MICU2 – Calcium uptake protein 2, mitochondrial in Homo sapiens [Q8IYU8] (entries 1 to 189 of 378)

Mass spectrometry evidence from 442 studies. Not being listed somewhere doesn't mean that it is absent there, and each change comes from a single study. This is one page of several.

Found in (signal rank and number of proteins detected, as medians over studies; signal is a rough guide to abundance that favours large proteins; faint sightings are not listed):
- epithelium overlying fibroblastic foci	rank 220 of 2500 (1 study)
- small airway	rank 570 of 2600 (1 study)
- Flp-In 293 cells	rank 1400 of 7700 (1 study)
- placenta barrier model	rank 1400 of 7000 (1 study)
- umbilical vein endothelial cells	rank 1400 of 5600 (2 studies, 210 to 2600)
- A375R cells	rank 1400 of 5600 (1 study)
- HEK293 Flp-In cells	rank 1800 of 8400 (1 study)
- skin-derived mast cells	rank 1300 of 4100 (1 study)
- jejunal enterocytes	rank 1600 of 6200 (1 study)
- occipital artery	rank 1400 of 4200 (1 study)
- bile duct	rank 1500 of 4600 (1 study)
- OE33 cells	rank 1300 of 3700 (1 study)
- Flp-In T-REx 293 cells	rank 2100 of 8300 (1 study)
- 2-cell embryo	rank 1800 of 6100 (1 study)
- bronchoalveolar lavage fluid	rank 1600 of 4600 (1 study)
- iPSC-derived astrocytes	rank 2000 of 6800 (3 studies, 630 to 3500)
- retinal pigment epithelium	rank 2200 of 7100 (1 study)
- MKN45 cells	rank 1300 of 2400 (1 study)
- germinal vesicle oocytes	rank 2100 of 6000 (1 study)
- type 1 skeletal muscle fibers	rank 1200 of 1900 (1 study)
- proximal tubular epithelial cells	rank 2200 of 6400 (1 study)
- low-grade serous ovarian cancer cells	rank 1600 of 3400 (1 study)
- prostate cancer organoids	rank 2400 of 7100 (1 study)
- skeletal muscle	rank 1700 of 3700 (6 studies, 230 to 3000)
- low-density neutrophils	rank 1600 of 3200 (1 study)
- type 2 skeletal muscle fibers	rank 1200 of 1900 (1 study)
- OV231 cells	rank 2500 of 7200 (1 study)
- Hep3B2.1-7 cells	rank 2400 of 6600 (1 study)
- NALM-6 cells	rank 2700 of 8100 (1 study)
- blood platelets	rank 1800 of 3700 (2 studies, 1500 to 2100)
- platelets	rank 1800 of 3300 (4 studies, 1200 to 2400)
- organotypic epidermis	rank 2500 of 6700 (1 study)
- A549-hACE2 cells	rank 2500 of 6700 (1 study)
- renal proximal tubular epithelial cells (Homo sapiens with BK polyomavirus)	rank 2700 of 7500 (1 study)
- HSMM-C3 cells	rank 2000 of 4100 (1 study)
- N/TERT-1 keratinocytes	rank 2600 of 6900 (1 study)
- RH36 cells	rank 2000 of 4300 (1 study)
- renal proximal tubular epithelial cells	rank 2700 of 7500 (1 study)
- kidney	rank 2500 of 6400 (1 study)
- A549-ACE2 cells	rank 2300 of 5300 (2 studies, 2100 to 2400)
- T-REx-293 cells	rank 2700 of 7100 (2 studies, 2600 to 2700)
- soleus muscle	rank 2200 of 4700 (2 studies, 830 to 3500)
- prostate tumor orthograft (Homo sapiens with Mus musculus)	rank 1700 of 3000 (1 study)
- myospheres	rank 1600 of 2500 (1 study)
- ovarian clear cell carcinoma cells	rank 2500 of 6100 (1 study)
- blood neutrophils	rank 2000 of 3800 (5 studies, 1500 to 2100)
- temporal artery	rank 2100 of 4200 (1 study)
- skeletal muscle myotubes	rank 1900 of 3300 (1 study)
- fibroblasts	rank 2700 of 6800 (3 studies, 1600 to 4300)
- sputum	rank 1700 of 2600 (1 study)
- HPAC cells	rank 2600 of 6100 (1 study)
- enteroids	rank 2600 of 6300 (1 study)
- hTERT RPE-1 cells	rank 2900 of 7800 (2 studies, 2400 to 3500)
- A549-hACE2 cells (Homo sapiens with Severe acute respiratory syndrome coronavirus 2)	rank 2700 of 6700 (1 study)
- intestinal epithelial cell monolayers	rank 2500 of 5500 (1 study)
- glioblastoma stem cells	rank 1700 of 2500 (1 study)
- GP2d cells	rank 2700 of 6200 (1 study)
- intestinal organoid monolayers (Homo sapiens with microbial community)	rank 2700 of 6300 (1 study)
- blastocyst	rank 2600 of 5800 (1 study)
- THP-1 macrophages	rank 2800 of 6300 (2 studies, 2600 to 2900)
- neutrophils	rank 2000 of 3200 (3 studies, 1700 to 2300)
- myotubes	rank 1800 of 2500 (1 study)
- peripheral blood AML blasts	rank 2600 of 5500 (1 study)
- BE(2)-C cells	rank 3000 of 7400 (1 study)
- HCCLM3 cells	rank 2700 of 5800 (1 study)
- A549-ACE2 cells (Homo sapiens with Severe acute respiratory syndrome coronavirus 2)	rank 2600 of 5500 (2 studies, 2500 to 2700)
- THP-1 macrophages (Homo sapiens with Vaccinia virus)	rank 3000 of 7200 (1 study)
- A549 cells (Homo sapiens with Influenza A virus)	rank 3300 of 8600 (3 studies, 1900 to 4200)
- adrenal gland	rank 2800 of 6300 (1 study)
- MNT-1 cells	rank 2700 of 5800 (2 studies, 2100 to 3300)
- pancreatic tumor	rank 3300 of 8200 (2 studies, 3200 to 3400)
- LS1034 cells	rank 3200 of 7900 (1 study)
- cervical squamous cell carcinoma cells	rank 2900 of 6300 (1 study)
- HMC3 cells	rank 3300 of 8100 (2 studies, 3200 to 3400)
- pancreatic ductal adenocarcinoma xenograft (Homo sapiens with Mus musculus)	rank 1900 of 2800 (1 study)
- jejunal enteroids	rank 3000 of 6700 (1 study)
- jejunal mucosa	rank 2900 of 6400 (1 study)
- KM12 cells	rank 3000 of 6700 (1 study)
- NCI-H660 cells	rank 3600 of 9500 (1 study)
- AMO-1 cells	rank 2700 of 5300 (1 study)
- honeycomb cyst airway	rank 2200 of 3500 (1 study)
- Caco-2 cells	rank 2800 of 5800 (2 studies, 2200 to 3500)
- pancreatic tumor epithelium	rank 2100 of 3200 (1 study)
- TIG-3 cells	rank 3100 of 6700 (1 study)
- skin organoid epidermis	rank 3200 of 7100 (1 study)
- A549 cells (Homo sapiens with Human adenovirus C serotype 5)	rank 2800 of 5600 (1 study)
- RKO cells	rank 3100 of 6600 (4 studies, 1300 to 4500)
- MIA PaCa-2 cells	rank 3100 of 6800 (5 studies, 2700 to 5000)
- GSC456 glioblastoma stem cells	rank 3200 of 7000 (1 study)
- AsPC-1 cells	rank 2800 of 5300 (2 studies, 2700 to 2800)
- KM12SM cells	rank 3100 of 6700 (1 study)
- hCMEC/D3 cells	rank 2900 of 5500 (2 studies, 310 to 5400)
- MDA-MB-468 cells	rank 3600 of 8800 (2 studies)
- synovial fibroblasts	rank 3000 of 6000 (1 study)
- SKOV3-IP1 cells	rank 3100 of 6300 (1 study)
- QH cells	rank 2300 of 3500 (1 study)
- hepatic stellate cells	rank 3100 of 6400 (1 study)
- OECM-1 cells	rank 3200 of 6700 (1 study)
- NCI-H1975 cells	rank 3500 of 7900 (1 study)
- HAP1 cells	rank 3300 of 7200 (6 studies, 2600 to 4700)
- KM12C cells	rank 3200 of 6800 (1 study)
- colon mucosa	rank 2800 of 4900 (1 study)
- LS174T cells	rank 3100 of 6000 (1 study)
- foreskin fibroblasts	rank 3400 of 7200 (1 study)
- A549-ACE2 cells (Homo sapiens with Severe acute respiratory syndrome-related coronavirus)	rank 2700 of 4800 (1 study)
- A549 cells	rank 3200 of 6500 (21 studies, middle half 2700 to 3500)
- Calu-3 cells	rank 3400 of 7400 (2 studies, 2800 to 4100)
- 1321N1 cells	rank 4100 of 11000 (1 study)
- LNCaP cells	rank 2800 of 4900 (4 studies, 1900 to 3800)
- low-grade serous ovarian carcinoma cell lines	rank 3000 of 5500 (1 study)
- gastric cancer cell lines	rank 3500 of 7500 (1 study)
- OVCAR-8 cells	rank 3200 of 6000 (1 study)
- Tig120 fibroblasts	rank 2400 of 3500 (1 study)
- SK-MEL-28 cells	rank 4300 of 11000 (1 study)
- mesenchymal stem cells	rank 3300 of 6300 (3 studies, 1700 to 5100)
- colorectal cancer organoids	rank 3300 of 6300 (2 studies, 2800 to 3800)
- LS180 cells	rank 4300 of 11000 (1 study)
- 1BR3-hTERT cells	rank 3600 of 7400 (1 study)
- CD4+ T cells	rank 3700 of 7700 (1 study)
- head and neck squamous cell carcinoma tumor	rank 4000 of 9200 (1 study)
- SW620 cells	rank 3500 of 6800 (3 studies, 460 to 4500)
- microglia	rank 3600 of 7200 (1 study)
- glioma stem cells	rank 3500 of 7000 (3 studies, 2500 to 3900)
- U2OS cells	rank 3400 of 6700 (10 studies, middle half 2900 to 4700)
- patient-derived tumoroids	rank 3400 of 6600 (1 study)
- iPSC-derived microglia	rank 3400 of 6500 (1 study)
- iPSC-derived cardiomyocytes	rank 3900 of 8500 (2 studies, 3700 to 4100)
- HEK293T cells	rank 3600 of 7000 (19 studies, middle half 3100 to 4300)
- embryoid bodies	rank 4200 of 9500 (1 study)
- Caco-2 cells (Homo sapiens with Severe acute respiratory syndrome coronavirus 2)	rank 3700 of 7400 (1 study)
- iPSC-derived neural cells	rank 3900 of 8300 (1 study)
- dermal fibroblasts	rank 3300 of 5900 (3 studies, 2400 to 4200)
- A375 cells	rank 3300 of 6000 (3 studies, 1400 to 5100)
- 22Rv1 cells	rank 3400 of 6200 (2 studies, 2500 to 4300)
- HEK293 cells	rank 3700 of 7100 (25 studies, middle half 3100 to 4700)
- HT-1080 cells	rank 4000 of 8500 (2 studies, 3300 to 4700)
- SNU-423 cells	rank 3500 of 6600 (1 study)
- induced hepatocytes	rank 3300 of 5900 (1 study)
- GAMG cells	rank 3600 of 7000 (2 studies, 2100 to 5100)
- HMy2.C1R cells	rank 3800 of 7700 (1 study)
- luminal progenitor cells	rank 3400 of 5800 (1 study)
- bone marrow mesenchymal stromal cells	rank 3400 of 5800 (1 study)
- PEO1 cells	rank 3500 of 6300 (1 study)
- AML cells	rank 3400 of 5800 (2 studies, 2900 to 3900)
- PSN1 cells	rank 4200 of 8900 (1 study)
- Capan-2 cells	rank 3100 of 4900 (1 study)
- iPSC-derived macrophages	rank 4300 of 9100 (1 study)
- K562 cells	rank 3900 of 7500 (9 studies, middle half 3700 to 4900)
- bladder cancer cell lines	rank 3100 of 4900 (1 study)
- Calu-3 cells (Homo sapiens with Severe acute respiratory syndrome coronavirus 2)	rank 3900 of 7400 (3 studies, 3100 to 4200)
- cancer-associated fibroblasts	rank 3700 of 6700 (2 studies, 3200 to 4100)
- MFM223 and MDA-MB-231 cells	rank 3800 of 6900 (1 study)
- BT-20 cells	rank 4100 of 8100 (1 study)
- BLM cells	rank 4000 of 7700 (1 study)
- peripheral blood leukemia cells	rank 3400 of 5600 (3 studies, 2700 to 3500)
- embryonic stem cells	rank 3900 of 7200 (5 studies, 3200 to 5500)
- A549 cells (Homo sapiens with Influenza B virus)	rank 3300 of 5300 (1 study)
- DKFZ-BT66 cells	rank 3500 of 5700 (1 study)
- LGG275 astrocytoma cells	rank 3300 of 5300 (1 study)
- ARPE-19 cells	rank 4200 of 8300 (1 study)
- ERα-CALUX cells	rank 3200 of 4700 (1 study)
- valve interstitial cells	rank 4000 of 7600 (1 study)
- RD cells	rank 4100 of 7700 (2 studies, 3300 to 4900)
- OV81.2 cells	rank 3900 of 7200 (1 study)
- MCF-7 cells	rank 3900 of 7200 (13 studies, middle half 3000 to 4200)
- SK-N-BE(2)-C cells	rank 3200 of 4700 (1 study)
- cancer cell lines	rank 3800 of 6600 (1 study)
- pericytes	rank 3800 of 6500 (1 study)
- urothelial cells	rank 4100 of 7500 (1 study)
- HFFF-TERT fibroblasts (Homo sapiens with human cytomegalovirus)	rank 4000 of 7300 (1 study)
- HFFF2 cells (Homo sapiens with Human betaherpesvirus 5)	rank 3900 of 6800 (1 study)
- HCT116 cells	rank 4000 of 7300 (10 studies, middle half 3700 to 4900)
- HFFF2 cells	rank 3900 of 6700 (1 study)
- iPSC-derived endothelial cells	rank 3900 of 6700 (1 study)
- HFF-1 cells (Homo sapiens with Human betaherpesvirus 5)	rank 3400 of 5100 (1 study)
- SaOS-2 cells	rank 4000 of 7000 (1 study)
- LM2 cells	rank 4100 of 7400 (1 study)
- MOLT-4 cells	rank 3700 of 6100 (1 study)
- HFF-1 cells	rank 4000 of 7200 (2 studies, 3200 to 4800)
- HEK293T cells (Homo sapiens with Severe acute respiratory syndrome coronavirus 2)	rank 3400 of 5200 (1 study)
- A-498 cells	rank 4100 of 7400 (1 study)
- fibroblasts (Homo sapiens with Human betaherpesvirus 5)	rank 3900 of 6900 (1 study)
- DLD-1 cells	rank 4600 of 9300 (2 studies, 3800 to 5500)
- NCI-H292 cells	rank 3700 of 6000 (1 study)
- pancreatic duct-like organoids	rank 3400 of 5200 (2 studies, 2600 to 4300)
- induced pluripotent stem cells	rank 4100 of 7300 (13 studies, middle half 2800 to 4700)
- TT cells	rank 4300 of 8100 (1 study)
- iPS cells	rank 4100 of 7100 (2 studies, 2600 to 5500)
- MDA-MB-231 cells	rank 3800 of 6300 (12 studies, middle half 3400 to 4200)